== Lgals3bp, Galectin-3-binding protein in Cricetulus griseus ==

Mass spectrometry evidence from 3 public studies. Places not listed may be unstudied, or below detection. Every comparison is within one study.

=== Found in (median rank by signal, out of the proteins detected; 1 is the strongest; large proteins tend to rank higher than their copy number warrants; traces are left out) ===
CHO-K1GS cells	#2400 of 4700 (1 study)

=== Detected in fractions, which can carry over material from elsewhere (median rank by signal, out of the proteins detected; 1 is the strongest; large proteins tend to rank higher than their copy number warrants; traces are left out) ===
CHO cells, culture medium	#120 of 1400 (1 study)

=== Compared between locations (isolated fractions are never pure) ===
small extracellular vesicles vs microvesicles, late death phase [Cricetulus griseus CHO-K1 cells]: quantified only in EV late death (n=2)